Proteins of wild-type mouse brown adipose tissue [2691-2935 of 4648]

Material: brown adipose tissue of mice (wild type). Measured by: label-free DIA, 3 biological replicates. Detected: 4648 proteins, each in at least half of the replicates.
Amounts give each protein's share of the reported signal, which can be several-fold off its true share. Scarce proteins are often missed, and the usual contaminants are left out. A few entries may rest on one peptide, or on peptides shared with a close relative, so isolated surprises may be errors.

Rank,Symbol,Description,Abundance (ppm),Seen in
2691,Nop56,Nucleolar protein 56,17,3/3
2692,Thnsl1,Threonine synthase-like 1,17,3/3
2693,Txndc5,Thioredoxin domain-containing protein 5,17,3/3
2694,Ciao1,Probable cytosolic iron-sulfur protein assembly protein CIAO1,17,3/3
2695,Tubg1,Tubulin gamma-1 chain,17,3/3
2696,Ddi2,Protein DDI1 homolog 2,17,3/3
2697,Naa25,"N-alpha-acetyltransferase 25, NatB auxiliary subunit",17,3/3
2698,Nop58,Nucleolar protein 58,17,3/3
2699,Sugct,Succinyl-CoA:glutarate CoA-transferase,17,3/3
2700,Tsnax,Translin-associated protein X,17,3/3
2701,Stradb,STE20-related kinase adapter protein beta,17,3/3
2702,Ptpn1,Tyrosine-protein phosphatase non-receptor type 1,16,3/3
2703,Tsn,Translin,16,3/3
2704,Syngr1,Synaptogyrin-1,16,3/3
2705,Myh7,Myosin-7,16,2/3
2706,Trip10,Cdc42-interacting protein 4,16,3/3
2707,Vasp,Vasodilator-stimulated phosphoprotein,16,3/3
2708,Sf3a3,Splicing factor 3A subunit 3,16,3/3
2709,Epb41l1,Band 4.1-like protein 1,16,3/3
2710,Sdf2,Stromal cell-derived factor 2,16,3/3
2711,Rabgef1,Rab5 GDP/GTP exchange factor,16,3/3
2712,Gbp7,Guanylate-binding protein 7,16,3/3
2713,Septin5,Septin-5,16,2/3
2714,Smarca5,SWI/SNF-related matrix-associated actin-dependent regulator of chromatin subfamily A member 5,16,3/3
2715,Epn1,Epsin-1,16,3/3
2716,Col18a1,Collagen alpha-1(XVIII) chain,16,3/3
2717,Fundc1,FUN14 domain-containing protein 1,16,3/3
2718,Gsk3a,Glycogen synthase kinase-3 alpha,16,3/3
2719,Ttll12,Tubulin--tyrosine ligase-like protein 12,16,3/3
2720,Immp1l,Mitochondrial inner membrane protease subunit 1,16,3/3
2721,Atp6v0d1,V-type proton ATPase subunit d 1,16,3/3
2722,Pigs,GPI-anchor transamidase component PIGS,16,3/3
2723,Slc12a2,Solute carrier family 12 member 2,16,3/3
2724,Gpat4,Glycerol-3-phosphate acyltransferase 4,16,3/3
2725,Ptpn4,Tyrosine-protein phosphatase non-receptor type 4,16,3/3
2726,Ubtf,Nucleolar transcription factor 1,16,3/3
2727,Mff,Mitochondrial fission factor,16,3/3
2728,Cebpzos,Protein CEBPZOS,16,3/3
2729,Ncam1,Neural cell adhesion molecule 1,16,3/3
2730,Ada,Adenosine deaminase,16,3/3
2731,Ankfy1,Rabankyrin-5,16,3/3
2732,Rdh11,Retinol dehydrogenase 11,16,3/3
2733,Araf/Raf1,Serine/threonine-protein kinase A-Raf,16,3/3
2734,Ogt,UDP-N-acetylglucosamine--peptide N-acetylglucosaminyltransferase 110 kDa subunit,16,3/3
2735,Tpr,Nucleoprotein TPR,16,3/3
2736,Coa6,Cytochrome c oxidase assembly factor 6 homolog,16,3/3
2737,Srp68,Signal recognition particle subunit SRP68,16,3/3
2738,Dtymk,Thymidylate kinase,16,3/3
2739,Aip,AH receptor-interacting protein,16,3/3
2740,Slk,STE20-like serine/threonine-protein kinase,16,3/3
2741,Babam1,BRISC and BRCA1-A complex member 1,16,3/3
2742,Pctp,Phosphatidylcholine transfer protein,16,3/3
2743,Emd,Emerin,16,3/3
2744,Lamtor5,Ragulator complex protein LAMTOR5,16,3/3
2745,Mapre3,Microtubule-associated protein RP/EB family member 3,16,3/3
2746,Mblac2,Acyl-coenzyme A thioesterase MBLAC2,16,3/3
2747,P03987,Ig gamma-3 chain C region,16,3/3
2748,Rigi,Antiviral innate immune response receptor RIG-I,16,3/3
2749,Nup85,Nuclear pore complex protein Nup85,16,3/3
2750,Atp2b4,Plasma membrane calcium-transporting ATPase 4,16,3/3
2751,Hmgcs1,"Hydroxymethylglutaryl-CoA synthase, cytoplasmic",16,3/3
2752,Mtif3,"Translation initiation factor IF-3, mitochondrial",16,3/3
2753,Stat3,Signal transducer and activator of transcription 3,16,3/3
2754,Agmo,Alkylglycerol monooxygenase,16,3/3
2755,Uba5,Ubiquitin-like modifier-activating enzyme 5,16,3/3
2756,Qrsl1,"Glutamyl-tRNA(Gln) amidotransferase subunit A, mitochondrial",16,3/3
2757,C4b,Complement C4-B,16,3/3
2758,Acin1,Apoptotic chromatin condensation inducer in the nucleus,16,3/3
2759,Slc25a26,Mitochondrial S-adenosylmethionine carrier protein,16,3/3
2760,Dnajc30,"DnaJ homolog subfamily C member 30, mitochondrial",16,3/3
2761,Cdc5l,Cell division cycle 5-like protein,16,3/3
2762,Prrc1,Protein PRRC1,16,3/3
2763,Clec3b,Tetranectin,16,3/3
2764,Naa10,N-alpha-acetyltransferase 10,16,3/3
2765,Aldh1a1,Aldehyde dehydrogenase 1A1,16,3/3
2766,Eps15,Epidermal growth factor receptor substrate 15,16,3/3
2767,Nmnat1,Nicotinamide/nicotinic acid mononucleotide adenylyltransferase 1,16,3/3
2768,Rab13,Ras-related protein Rab-13,16,3/3
2769,Rbpms2,RNA-binding protein with multiple splicing 2,16,3/3
2770,Gorasp2,Golgi reassembly-stacking protein 2,16,3/3
2771,Pgm3,Phosphoacetylglucosamine mutase,16,3/3
2772,Srsf9,Serine/arginine-rich splicing factor 9,16,3/3
2773,Rangap1,Ran GTPase-activating protein 1,16,3/3
2774,Trappc2,Trafficking protein particle complex subunit 2,16,3/3
2775,Fuca1,Tissue alpha-L-fucosidase,16,3/3
2776,H1-3,Histone H1.3,16,3/3
2777,Abi1,Abl interactor 1,15,3/3
2778,Znf706,Zinc finger protein 706,15,3/3
2779,Shpk,Sedoheptulokinase,15,3/3
2780,Skt,Sickle tail protein,15,3/3
2781,Otud6b,Deubiquitinase OTUD6B,15,3/3
2782,Nes,Nestin,15,3/3
2783,Nup93,Nuclear pore complex protein Nup93,15,3/3
2784,Nmi,N-myc-interactor,15,3/3
2785,Pspc1,Paraspeckle component 1,15,3/3
2786,Stx8,Syntaxin-8,15,3/3
2787,Cfdp1,Craniofacial development protein 1,15,3/3
2788,Tmem147,BOS complex subunit TMEM147,15,3/3
2789,Mtus1,Microtubule-associated tumor suppressor 1 homolog,15,3/3
2790,Seh1l,Nucleoporin SEH1,15,3/3
2791,Tcerg1,Transcription elongation regulator 1,15,3/3
2792,Pfdn6,Prefoldin subunit 6,15,3/3
2793,Hspbp1,Hsp70-binding protein 1,15,3/3
2794,Chmp6,Charged multivesicular body protein 6,15,3/3
2795,C8g,Complement component C8 gamma chain,15,3/3
2796,Rap2b/Rap2a/Rap2c,Ras-related protein Rap-2b,15,3/3
2797,Clasp2,CLIP-associating protein 2,15,3/3
2798,Dut,Deoxyuridine 5'-triphosphate nucleotidohydrolase,15,3/3
2799,Serping1,Plasma protease C1 inhibitor,15,3/3
2800,Xrn2,5'-3' exoribonuclease 2,15,3/3
2801,Cox14,Cytochrome c oxidase assembly protein COX14,15,3/3
2802,Ppp1r12a,Protein phosphatase 1 regulatory subunit 12A,15,3/3
2803,Mpi,Mannose-6-phosphate isomerase,15,3/3
2804,Tprkb,EKC/KEOPS complex subunit Tprkb,15,3/3
2805,Map3k20,Mitogen-activated protein kinase kinase kinase 20,15,3/3
2806,Ctsa,Lysosomal protective protein,15,3/3
2807,Spag7,Sperm-associated antigen 7,15,3/3
2808,Pef1,Peflin,15,3/3
2809,Jam2,Junctional adhesion molecule B,15,3/3
2810,Rgcc,Regulator of cell cycle RGCC,15,3/3
2811,Cyb5d2,Neuferricin,15,3/3
2812,Bin1,Myc box-dependent-interacting protein 1,15,3/3
2813,Txlng,Gamma-taxilin,15,3/3
2814,Sgce,Epsilon-sarcoglycan,15,3/3
2815,Smc3,Structural maintenance of chromosomes protein 3,15,3/3
2816,Fkbp9,Peptidyl-prolyl cis-trans isomerase FKBP9,15,3/3
2817,Hmgn5,High mobility group nucleosome-binding domain-containing protein 5,15,3/3
2818,Arrb1,Beta-arrestin-1,15,3/3
2819,Phf5a,PHD finger-like domain-containing protein 5A,15,3/3
2820,Pofut1,GDP-fucose protein O-fucosyltransferase 1,15,3/3
2821,Mob1b/Mob1a,MOB kinase activator 1B,15,3/3
2822,Zfpl1,Zinc finger protein-like 1,15,3/3
2823,Cpa3,Mast cell carboxypeptidase A,15,3/3
2824,Tefm,"Transcription elongation factor, mitochondrial",15,3/3
2825,Gstt3,Glutathione S-transferase theta-3,15,3/3
2826,Lsm2,U6 snRNA-associated Sm-like protein LSm2,15,3/3
2827,Ddx21,Nucleolar RNA helicase 2,15,3/3
2828,Ckap5,Cytoskeleton-associated protein 5,15,3/3
2829,Uchl1,Ubiquitin carboxyl-terminal hydrolase isozyme L1,15,3/3
2830,Card19,Caspase recruitment domain-containing protein 19,15,3/3
2831,Nudt3,Diphosphoinositol polyphosphate phosphohydrolase 1,15,3/3
2832,Dcakd,Dephospho-CoA kinase domain-containing protein,15,3/3
2833,Ccdc22,Coiled-coil domain-containing protein 22,15,3/3
2834,Gstm4,Glutathione S-transferase Mu 4,15,3/3
2835,Parvb,Beta-parvin,15,3/3
2836,Asrgl1,Isoaspartyl peptidase/L-asparaginase,15,3/3
2837,Ascc1,Activating signal cointegrator 1 complex subunit 1,15,3/3
2838,Nfia,Nuclear factor 1 A-type,15,3/3
2839,Nudt4/Nudt3,Diphosphoinositol polyphosphate phosphohydrolase 2,15,3/3
2840,Eef1e1,Eukaryotic translation elongation factor 1 epsilon-1,15,3/3
2841,Nt5c2,Cytosolic purine 5'-nucleotidase,14,3/3
2842,Inmt,Indolethylamine N-methyltransferase,14,3/3
2843,Top3b,DNA topoisomerase 3-beta-1,14,3/3
2844,Rock2,Rho-associated protein kinase 2,14,3/3
2845,Selenof,Selenoprotein F,14,3/3
2846,Mtor,Serine/threonine-protein kinase mTOR,14,3/3
2847,Rnf20,E3 ubiquitin-protein ligase BRE1A,14,3/3
2848,Plcg1,"1-phosphatidylinositol 4,5-bisphosphate phosphodiesterase gamma-1",14,3/3
2849,Slc44a2,Choline transporter-like protein 2,14,3/3
2850,Smap1,Stromal membrane-associated protein 1,14,3/3
2851,Idi1,Isopentenyl-diphosphate Delta-isomerase 1,14,3/3
2852,Acp2,Lysosomal acid phosphatase,14,3/3
2853,Macf1,"Microtubule-actin cross-linking factor 1, isoforms 1/2/3/4",14,3/3
2854,Ccar1,Cell division cycle and apoptosis regulator protein 1,14,3/3
2855,Psmg1,Proteasome assembly chaperone 1,14,3/3
2856,Rab24,Ras-related protein Rab-24,14,3/3
2857,Wdr48,WD repeat-containing protein 48,14,3/3
2858,Bclaf1,Bcl-2-associated transcription factor 1,14,3/3
2859,Sun2,SUN domain-containing protein 2,14,3/3
2860,Smim8,Small integral membrane protein 8,14,3/3
2861,Rnf7,RING-box protein 2,14,3/3
2862,Prpf40a,Pre-mRNA-processing factor 40 homolog A,14,3/3
2863,Dnajb2,DnaJ homolog subfamily B member 2,14,3/3
2864,Fkbp7,Peptidyl-prolyl cis-trans isomerase FKBP7,14,3/3
2865,Sec23ip,SEC23-interacting protein,14,3/3
2866,Clasp1/Clasp2,CLIP-associating protein 1,14,3/3
2867,Pelp1,"Proline-, glutamic acid- and leucine-rich protein 1",14,3/3
2868,Nadk,NAD kinase,14,3/3
2869,Gns,N-acetylglucosamine-6-sulfatase,14,3/3
2870,Slc29a1,Equilibrative nucleoside transporter 1,14,3/3
2871,Bnip1,Vesicle transport protein SEC20,14,3/3
2872,Pex5,Peroxisomal targeting signal 1 receptor,14,3/3
2873,Cnnm2,Metal transporter CNNM2,14,3/3
2874,Nup54,Nuclear pore complex protein Nup54,14,3/3
2875,Afm,Afamin,14,3/3
2876,Eipr1,EARP and GARP complex-interacting protein 1,14,3/3
2877,Ifit1,Antiviral innate immune response effector IFIT1,14,3/3
2878,Faf1,FAS-associated factor 1,14,3/3
2879,Spryd7,SPRY domain-containing protein 7,14,3/3
2880,Sart3,"Spliceosome associated factor 3, U4/U6 recycling protein",14,3/3
2881,Rcn1,Reticulocalbin-1,14,3/3
2882,Ier3ip1,Immediate early response 3-interacting protein 1,14,3/3
2883,Ank3/Ank2,Ankyrin-3,14,3/3
2884,Sspn,Sarcospan,14,3/3
2885,Lipt2,"Octanoyl-[acyl-carrier-protein]:protein N-octanoyltransferase LIPT2, mitochondrial",14,3/3
2886,Wdr5,WD repeat-containing protein 5,14,3/3
2887,Vti1a,Vesicle transport through interaction with t-SNAREs homolog 1A,14,3/3
2888,Banf1,Barrier-to-autointegration factor,14,3/3
2889,Xpo7,Exportin-7,14,3/3
2890,Bche,Cholinesterase,14,3/3
2891,Smpdl3a,Cyclic GMP-AMP phosphodiesterase SMPDL3A,14,3/3
2892,Plod3,Multifunctional procollagen lysine hydroxylase and glycosyltransferase LH3,14,3/3
2893,Nectin2,Nectin-2,14,3/3
2894,Fntb,Protein farnesyltransferase subunit beta,14,3/3
2895,Smu1,WD40 repeat-containing protein SMU1,14,3/3
2896,Umps,Uridine 5'-monophosphate synthase,14,3/3
2897,Mob2,MOB kinase activator 2,14,3/3
2898,Aak1,AP2-associated protein kinase 1,14,3/3
2899,Vps18,Vacuolar protein sorting-associated protein 18 homolog,14,3/3
2900,Chtop,Chromatin target of PRMT1 protein,14,3/3
2901,Rab34,Ras-related protein Rab-34,14,3/3
2902,Spag9,C-Jun-amino-terminal kinase-interacting protein 4,14,3/3
2903,Mapk9,Mitogen-activated protein kinase 9,14,3/3
2904,Stx6,Syntaxin-6,14,3/3
2905,Phkb,Phosphorylase b kinase regulatory subunit beta,14,3/3
2906,Fxr2,RNA-binding protein FXR2,14,3/3
2907,Pde12,"2',5'-phosphodiesterase 12",14,3/3
2908,Fbxo6,F-box only protein 6,14,3/3
2909,Rbm17,Splicing factor 45,14,3/3
2910,Ptprc,Receptor-type tyrosine-protein phosphatase C,14,3/3
2911,Mboat7,Membrane-bound acylglycerophosphatidylinositol O-acyltransferase MBOAT7,14,3/3
2912,Pptc7,Protein phosphatase PTC7 homolog,14,3/3
2913,Mrpl57,Large ribosomal subunit protein mL63,14,3/3
2914,Abcf2,ATP-binding cassette sub-family F member 2,13,3/3
2915,Scamp4,Secretory carrier-associated membrane protein 4,13,3/3
2916,Vbp1,Prefoldin subunit 3,13,3/3
2917,Ubxn4,UBX domain-containing protein 4,13,3/3
2918,Tjp2,Tight junction protein 2,13,3/3
2919,Phlda3,Pleckstrin homology-like domain family A member 3,13,3/3
2920,Dnajb1,DnaJ homolog subfamily B member 1,13,3/3
2921,Map1lc3b,Microtubule-associated protein 1 light chain 3 beta,13,3/3
2922,Gucy1b1,Guanylate cyclase soluble subunit beta-1,13,3/3
2923,Itpk1,Inositol-tetrakisphosphate 1-kinase,13,3/3
2924,Gabarapl2/Gabarapl1/Gabarap,Gamma-aminobutyric acid receptor-associated protein-like 2,13,3/3
2925,Mapk8ip3,C-Jun-amino-terminal kinase-interacting protein 3,13,3/3
2926,Yipf3,Protein YIPF3,13,3/3
2927,Nup155,Nuclear pore complex protein Nup155,13,3/3
2928,Gnpda2,Glucosamine-6-phosphate deaminase 2,13,3/3
2929,Tatdn1,Deoxyribonuclease TATDN1,13,3/3
2930,Stub1,E3 ubiquitin-protein ligase CHIP,13,3/3
2931,Praf2,PRA1 family protein 2,13,3/3
2932,Golga2,Golgin subfamily A member 2,13,3/3
2933,Mybbp1a,Myb-binding protein 1A,13,3/3
2934,Myo6,Unconventional myosin-VI,13,3/3
2935,Golt1b,Vesicle transport protein GOT1B,13,3/3